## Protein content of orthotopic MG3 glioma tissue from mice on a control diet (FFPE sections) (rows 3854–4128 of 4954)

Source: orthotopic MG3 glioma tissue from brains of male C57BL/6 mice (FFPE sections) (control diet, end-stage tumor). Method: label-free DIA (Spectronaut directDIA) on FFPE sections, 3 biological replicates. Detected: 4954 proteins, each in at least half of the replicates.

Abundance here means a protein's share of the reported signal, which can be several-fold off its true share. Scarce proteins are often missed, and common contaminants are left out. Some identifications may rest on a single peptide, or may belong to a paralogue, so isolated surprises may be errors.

gene	protein id	description	abundance (ppm)
Mtif2	Q91YJ5	Translation initiation factor IF-2, mitochondrial	20
Tada1	Q99LM9	Transcriptional adapter 1	20
Aadac	Q99PG0	Arylacetamide deacetylase	20
Sdhaf1	Q3U276	Succinate dehydrogenase assembly factor 1, mitochondrial	20
Trappc2l	Q9JME7	Trafficking protein particle complex subunit 2-like protein	20
Fam131b	Q3TY60	Protein FAM131B	20
Ncf4	P97369	Neutrophil cytosol factor 4	20
Hal	P35492	Histidine ammonia-lyase	20
Nelfcd	Q922L6	Negative elongation factor D	20
Itga4	Q00651	Integrin alpha-4	20
Mrc2	Q64449	C-type mannose receptor 2	20
Polr2a	P08775	DNA-directed RNA polymerase II subunit RPB1	20
Zbp1	Q9QY24	Z-DNA-binding protein 1	20
Tma16	Q9CR02	Translation machinery-associated protein 16	20
Mrps31	Q61733	Small ribosomal subunit protein mS31	20
Naa10	Q9QY36	N-alpha-acetyltransferase 10	20
IntS13	Q8QZV7	Integrator complex subunit 13	20
Fam50a	Q9WV03	Protein FAM50A	20
Amt	Q8CFA2	Aminomethyltransferase, mitochondrial	20
Dcx	O88809	Neuronal migration protein doublecortin	20
Exoc8	Q6PGF7	Exocyst complex component 8	20
Txnrd2	Q9JLT4	Thioredoxin reductase 2, mitochondrial	20
Ly6c2	P0CW03	Lymphocyte antigen 6C2	20
Prim1	P20664	DNA primase small subunit	20
Gsdmd	Q9D8T2	Gasdermin-D	20
Mblac2	Q8BL86	Acyl-coenzyme A thioesterase MBLAC2	19
Ppp6r2	Q8R3Q2	Serine/threonine-protein phosphatase 6 regulatory subunit 2	19
Cbl	P22682	E3 ubiquitin-protein ligase CBL	19
Clpb	Q60649	Mitochondrial disaggregase	19
Lrrfip2	Q91WK0	Leucine-rich repeat flightless-interacting protein 2	19
Exosc8	Q9D753	Exosome complex component RRP43	19
Vps28	Q9D1C8	Vacuolar protein sorting-associated protein 28 homolog	19
Fbln1	Q08879	Fibulin-1	19
Cul2	Q9D4H8	Cullin-2	19
Nae1	Q8VBW6	NEDD8-activating enzyme E1 regulatory subunit	19
Sema3d	Q8BH34	Semaphorin-3D	19
Vps39	Q8R5L3	Vam6/Vps39-like protein	19
Mrps18b	Q99N84	Small ribosomal subunit protein mS40	19
Mdc1	Q5PSV9	Mediator of DNA damage checkpoint protein 1	19
Mboat2	Q8R3I2	Membrane-bound glycerophospholipid O-acyltransferase 2	19
Dpp4	P28843	Dipeptidyl peptidase 4	19
Echdc2	Q3TLP5	Enoyl-CoA hydratase domain-containing protein 2, mitochondrial	19
Itsn1	Q9Z0R4	Intersectin-1	19
Tapbpl	Q8VD31	Tapasin-related protein	19
Pomgnt2	Q8BW41	Protein O-linked-mannose beta-1,4-N-acetylglucosaminyltransferase 2	19
Igfbp7	Q61581	Insulin-like growth factor-binding protein 7	19
Larp7	Q05CL8	La-related protein 7	19
Gamt	O35969	Guanidinoacetate N-methyltransferase	19
Kcnc1	P15388	Voltage-gated potassium channel KCNC1	19
Slmap	Q3URD3	Sarcolemmal membrane-associated protein	19
Klhl25	Q8R2P1	Kelch-like protein 25	19
Pgap1	Q3UUQ7	GPI inositol-deacylase	19
Vps18	Q8R307	Vacuolar protein sorting-associated protein 18 homolog	19
Tex10	Q3URQ0	Testis-expressed protein 10	19
Ttc38	A3KMP2	Tetratricopeptide repeat protein 38	19
Rnf126	Q91YL2	E3 ubiquitin-protein ligase RNF126	19
Adgrl1	Q80TR1	Adhesion G protein-coupled receptor L1	19
Mpeg1	A1L314	Macrophage-expressed gene 1 protein	19
Map2k6	P70236	Dual specificity mitogen-activated protein kinase kinase 6	19
Sra1	Q80VJ2	Steroid receptor RNA activator 1	19
Rap1gap2	Q5SVL6	Rap1 GTPase-activating protein 2	19
Ca8	P28651	Carbonic anhydrase-related protein	19
Rgs20	Q9QZB1	Regulator of G-protein signaling 20	19
Sin3a	Q60520	Paired amphipathic helix protein Sin3a	19
Fstl5	Q8BFR2	Follistatin-related protein 5	19
Zc3h11a	Q6NZF1	Zinc finger CCCH domain-containing protein 11A	19
Prrc1	Q3UPH1	Protein PRRC1	19
Zer1	Q80ZJ6	Protein zer-1 homolog	19
Med30	Q9CQI9	Mediator of RNA polymerase II transcription subunit 30	19
Ablim1	Q8K4G5	Actin-binding LIM protein 1	19
Gsdma2/Gsdma	Q32M21	Gasdermin-A2	19
Mettl16	Q9CQG2	RNA N(6)-adenosine-methyltransferase METTL16	19
Dus3l	Q91XI1	tRNA-dihydrouridine(47) synthase [NAD(P)(+)]-like	19
Telo2	Q9DC40	Telomere length regulation protein TEL2 homolog	19
Lrrc8a	Q80WG5	Volume-regulated anion channel subunit LRRC8A	19
Ptpn12	P35831	Tyrosine-protein phosphatase non-receptor type 12	19
Znf622	Q91VY9	Cytoplasmic 60S subunit biogenesis factor ZNF622	19
Itga6	Q61739	Integrin alpha-6	19
Tpmt	O55060	Thiopurine S-methyltransferase	19
Commd5	Q8R395	COMM domain-containing protein 5	19
Ldlrad4	Q8BWJ4	Low-density lipoprotein receptor class A domain-containing protein 4	19
Apoa4	P06728	Apolipoprotein A-IV	19
Tgs1	Q923W1	Trimethylguanosine synthase	19
Ccdc93	Q7TQK5	Coiled-coil domain-containing protein 93	19
Stambp	Q9CQ26	STAM-binding protein	19
Plekha6	Q7TQG1	Pleckstrin homology domain-containing family A member 6	19
Surf6	P70279	Surfeit locus protein 6	19
Myo1c	Q9WTI7	Unconventional myosin-Ic	19
Gdap1	O88741	Ganglioside-induced differentiation-associated protein 1	19
P2rx7	Q9Z1M0	P2X purinoceptor 7	19
Aqr	Q8CFQ3	RNA helicase aquarius	19
Acbd5	Q5XG73	Acyl-CoA-binding domain-containing protein 5	19
Naa30	Q8CES0	N-alpha-acetyltransferase 30	19
Gstt3	Q99L20	Glutathione S-transferase theta-3	19
Tbc1d13	Q8R3D1	TBC1 domain family member 13	19
Tulp3	O88413	Tubby-related protein 3	19
Prelp	Q9JK53	Prolargin	19
Exosc9	Q9JHI7	Exosome complex component RRP45	19
Gfra2	O08842	GDNF family receptor alpha-2	19
Fibp	Q9JI19	Acidic fibroblast growth factor intracellular-binding protein	19
Isca1	Q9D924	Iron-sulfur cluster assembly 1 homolog, mitochondrial	19
Cavin1	O54724	Caveolae-associated protein 1	19
Neo1	P97798	Neogenin	18
Alg2	Q9DBE8	Alpha-1,3/1,6-mannosyltransferase ALG2	18
Itgb8	Q0VBD0	Integrin beta-8	18
Rae1	Q8C570	mRNA export factor	18
Lpgat1	Q91YX5	Acyl-CoA:lysophosphatidylglycerol acyltransferase 1	18
Agxt2	Q3UEG6	Alanine--glyoxylate aminotransferase 2, mitochondrial	18
Macrod1	Q922B1	ADP-ribose glycohydrolase MACROD1	18
Abcb8	Q9CXJ4	Mitochondrial potassium channel ATP-binding subunit	18
Anapc2	Q8BZQ7	Anaphase-promoting complex subunit 2	18
Ncs1	Q8BNY6	Neuronal calcium sensor 1	18
Dtna	Q9D2N4	Dystrobrevin alpha	18
Babam2	Q8K3W0	BRISC and BRCA1-A complex member 2	18
Mrrf	Q9D6S7	Ribosome-recycling factor, mitochondrial	18
Mtmr6	Q8VE11	Phosphatidylinositol-3,5-bisphosphate 3-phosphatase MTMR6	18
Plxdc2	Q9DC11	Plexin domain-containing protein 2	18
Cab39l	Q9DB16	Calcium-binding protein 39-like	18
Stmn2	P55821	Stathmin-2	18
Ubp1	Q811S7	Upstream-binding protein 1	18
Ercc4	Q9QZD4	DNA repair endonuclease XPF	18
Pon3	Q62087	Serum paraoxonase/lactonase 3	18
Rgs12	Q8CGE9	Regulator of G-protein signaling 12	18
Col12a1	Q60847	Collagen alpha-1(XII) chain	18
Chgb	P16014	Secretogranin-1	18
Reep5	Q60870	Receptor expression-enhancing protein 5	18
Gdpgp1	Q3TLS3	GDP-D-glucose phosphorylase 1	18
Epg5	Q80TA9	Ectopic P granules protein 5 homolog	18
Maob	Q8BW75	Amine oxidase [flavin-containing] B	18
Kyat1	Q8BTY1	Kynurenine--oxoglutarate transaminase 1	18
H6pd	Q8CFX1	GDH/6PGL endoplasmic bifunctional protein	18
Smndc1	Q8BGT7	Survival of motor neuron-related-splicing factor 30	18
Dpp8	Q80YA7	Dipeptidyl peptidase 8	18
Map7d2	A2AG50	MAP7 domain-containing protein 2	18
Commd9	Q8K2Q0	COMM domain-containing protein 9	18
Prodh	Q9WU79	Proline dehydrogenase 1, mitochondrial	18
Abhd11	Q8K4F5	sn-1-specific diacylglycerol lipase ABHD11	18
Lama4	P97927	Laminin subunit alpha-4	18
Cpm	Q80V42	Carboxypeptidase M	18
Tbc1d10a	P58802	TBC1 domain family member 10A	18
Dnmt3a	O88508	DNA (cytosine-5)-methyltransferase 3A	18
Tmem35a	Q9D328	Novel acetylcholine receptor chaperone	18
Arid1a	A2BH40	AT-rich interactive domain-containing protein 1A	18
Exosc3	Q7TQK4	Exosome complex component RRP40	18
Tubb1	A2AQ07	Tubulin beta-1 chain	18
Ces3a	Q63880	Carboxylesterase 3A	18
Map7	O88735	Ensconsin	18
Zc3h4	Q6ZPZ3	Zinc finger CCCH domain-containing protein 4	18
Entpd5	Q9WUZ9	Ectonucleoside triphosphate diphosphohydrolase 5	18
Ppp4r3b	Q922R5	Serine/threonine-protein phosphatase 4 regulatory subunit 3B	18
Ilvbl	Q8BU33	2-hydroxyacyl-CoA lyase 2	18
Rbsn	Q80Y56	Rabenosyn-5	18
Sarm1	Q6PDS3	NAD(+) hydrolase SARM1	18
Dars2	Q8BIP0	Aspartate--tRNA ligase, mitochondrial	18
Micos10	Q7TNS2	MICOS complex subunit Mic10	18
Golm2	Q6P2L7	Protein GOLM2	18
Hirip3	Q8BLH7	HIRA-interacting protein 3	18
Grik3	B1AS29	Glutamate receptor ionotropic, kainate 3	18
Akt1s1	Q9D1F4	Proline-rich AKT1 substrate 1	18
Bet1l	O35153	BET1-like protein	18
Ero1b	Q8R2E9	ERO1-like protein beta	17
Prmt8	Q6PAK3	Protein arginine N-methyltransferase 8	17
P01680	P01680	Ig kappa chain V-IV region S107B	17
Ebna1bp2	Q9D903	Probable rRNA-processing protein EBP2	17
Trim32	Q8CH72	E3 ubiquitin-protein ligase TRIM32	17
Gvin1	Q80SU7	Interferon-induced very large GTPase 1	17
Atrx	Q61687	Transcriptional regulator ATRX	17
Akap13	E9Q394	A-kinase anchor protein 13	17
Ggct	Q9D7X8	Gamma-glutamylcyclotransferase	17
Qsox1	Q8BND5	Sulfhydryl oxidase 1	17
Usp11	Q99K46	Ubiquitin carboxyl-terminal hydrolase 11	17
Acot12	Q9DBK0	Acetyl-coenzyme A thioesterase	17
Q8C3W1	Q8C3W1	Uncharacterized protein C1orf198 homolog	17
Mrpl41	Q9CQN7	Large ribosomal subunit protein mL41	17
Ccdc88a	Q5SNZ0	Girdin	17
Cul4b	A2A432	Cullin-4B	17
Faah	O08914	Fatty-acid amide hydrolase 1	17
Rras2	P62071	Ras-related protein R-Ras2	17
Gimap4	Q99JY3	GTPase IMAP family member 4	17
Rilpl1	Q9JJC6	RILP-like protein 1	17
Clvs1	Q9D4C9	Clavesin-1	17
Gtf2e2	Q9D902	General transcription factor IIE subunit 2	17
Selenof	Q9ERR7	Selenoprotein F	17
Cyp2c40	P56657	Cytochrome P450 2C40	17
Reep2	Q8VCD6	Receptor expression-enhancing protein 2	17
Aebp1	Q640N1	Adipocyte enhancer-binding protein 1	17
Elp4	Q9ER73	Elongator complex protein 4	17
Dcn	P28654	Decorin	17
Ovca2	Q9D7E3	Esterase OVCA2	17
Pdcd2	P46718	Programmed cell death protein 2	17
Shpk	Q9D5J6	Sedoheptulokinase	17
Irf2bp2	E9Q1P8	Interferon regulatory factor 2-binding protein 2	17
Tanc2	A2A690	Protein TANC2	17
Pon1	P52430	Serum paraoxonase/arylesterase 1	17
Fbxw11	Q5SRY7	F-box/WD repeat-containing protein 11	17
Mtres1	Q9CQF4	Mitochondrial transcription rescue factor 1	17
Sumf1	Q8R0F3	Formylglycine-generating enzyme	17
Lmf1	Q3U3R4	Lipase maturation factor 1	17
Nisch	Q80TM9	Nischarin	17
Itgal	P24063	Integrin alpha-L	17
Dennd1a	Q8K382	DENN domain-containing protein 1A	17
Mrpl11	Q9CQF0	Large ribosomal subunit protein uL11m	17
Aldh8a1	Q8BH00	2-aminomuconic semialdehyde dehydrogenase	17
Plrg1	Q922V4	Pleiotropic regulator 1	17
Nfya	P23708	Nuclear transcription factor Y subunit alpha	17
Agxt	O35423	Alanine--glyoxylate aminotransferase	17
Ido2	Q8R0V5	Indoleamine 2,3-dioxygenase 2	17
Itm2c	Q91VK4	Integral membrane protein 2C	17
Bcas3	Q8CCN5	BCAS3 microtubule associated cell migration factor	17
Atp6ap2	Q9CYN9	Renin receptor	17
Smc4	Q8CG47	Structural maintenance of chromosomes protein 4	17
Tamm41	Q3TUH1	Phosphatidate cytidylyltransferase, mitochondrial	17
Arhgef9	Q3UTH8	Rho guanine nucleotide exchange factor 9	17
Chchd4	Q8VEA4	Mitochondrial intermembrane space import and assembly protein 40	17
Kcnd2	Q9Z0V2	A-type voltage-gated potassium channel KCND2	17
Enpp1	P06802	Ectonucleotide pyrophosphatase/phosphodiesterase family member 1	17
Ube4b	Q9ES00	Ubiquitin conjugation factor E4 B	17
Zswim8	Q3UHH1	Zinc finger SWIM domain-containing protein 8	17
Spock1	Q62288	Testican-1	16
Fkbp15	Q6P9Q6	FK506-binding protein 15	16
Dlgap4	B1AZP2	Disks large-associated protein 4	16
Fbln5	Q9WVH9	Fibulin-5	16
Sgtb	Q8VD33	Small glutamine-rich tetratricopeptide repeat-containing protein beta	16
Nck1	Q99M51	SH2/SH3 adapter protein Nck1	16
Fmo1	P50285	Flavin-containing monooxygenase 1	16
Rabac1	Q9Z0S9	Prenylated Rab acceptor protein 1	16
Mocs2	Q9Z223	Molybdopterin synthase catalytic subunit	16
Aida	Q8C4Q6	Axin interactor, dorsalization-associated protein	16
Evl	P70429	Ena/VASP-like protein	16
Golga3	P55937	Golgin subfamily A member 3	16
Cygb	Q9CX80	Cytoglobin	16
Cep170b	Q80U49	Centrosomal protein of 170 kDa protein B	16
Mtss1	Q8R1S4	Protein MTSS 1	16
Acot11	Q8VHQ9	Acyl-coenzyme A thioesterase 11	16
Mapk10	Q61831	Mitogen-activated protein kinase 10	16
Naa40	Q8VE10	N-alpha-acetyltransferase 40	16
F13a1	Q8BH61	Coagulation factor XIII A chain	16
Ypel5	P62700	Protein yippee-like 5	16
Sel1l2	Q3V172	Protein sel-1 homolog 2	16
Myo1e	E9Q634	Unconventional myosin-Ie	16
Mki67	E9PVX6	Proliferation marker protein Ki-67	16
Kiaa0319l	Q8K135	Dyslexia-associated protein KIAA0319-like protein	16
Erc1	Q99MI1	ELKS/Rab6-interacting/CAST family member 1	16
Acox2	Q9QXD1	Peroxisomal acyl-coenzyme A oxidase 2	16
Sqor	Q9R112	Sulfide:quinone oxidoreductase, mitochondrial	16
Ifi30	Q9ESY9	Gamma-interferon-inducible lysosomal thiol reductase	16
Ormdl3/Ormdl2	Q9CPZ6	ORM1-like protein 3	16
Prkg1	P0C605	cGMP-dependent protein kinase 1	16
Kif21b	Q9QXL1	Kinesin-like protein KIF21B	16
Slc38a2	Q8CFE6	Sodium-coupled neutral amino acid symporter 2	16
Aup1	P70295	Lipid droplet-regulating VLDL assembly factor AUP1	16
Trappc9	Q3U0M1	Trafficking protein particle complex subunit 9	16
Elmo2	Q8BHL5	Engulfment and cell motility protein 2	16
Sympk	Q80X82	Symplekin	16
Rprd2	Q6NXI6	Regulation of nuclear pre-mRNA domain-containing protein 2	16
Pitpnm1	O35954	Membrane-associated phosphatidylinositol transfer protein 1	16
Pold1	P52431	DNA polymerase delta catalytic subunit	16
Nck2	O55033	Cytoplasmic protein NCK2	16
Cyp4a12a	Q91WL5	Cytochrome P450 4A12A	16
Irf9	Q61179	Interferon regulatory factor 9	16
Hace1	Q3U0D9	E3 ubiquitin-protein ligase HACE1	16
Rundc3a	O08576	RUN domain-containing protein 3A	16
P3h3	Q8CG70	Prolyl 3-hydroxylase 3	16
Prmt3	Q922H1	Protein arginine N-methyltransferase 3	16
Gc	P21614	Vitamin D-binding protein	16
Ss18	Q62280	Protein SSXT	16
Hectd1	Q69ZR2	E3 ubiquitin-protein ligase HECTD1	16
Bsdc1	Q80Y55	BSD domain-containing protein 1	16
Nat8f1	Q9JIZ0	N-acetyltransferase 8F1	16
Slc9a7	Q8BLV3	Sodium/hydrogen exchanger 7	16
Trappc6b	Q9D289	Trafficking protein particle complex subunit 6B	16
Iqsec2	Q5DU25	IQ motif and SEC7 domain-containing protein 2	16
Chmp6	P0C0A3	Charged multivesicular body protein 6	16
Ppp2r5c	Q60996	Serine/threonine-protein phosphatase 2A 56 kDa regulatory subunit gamma isoform	16
Cog4	Q8R1U1	Conserved oligomeric Golgi complex subunit 4	16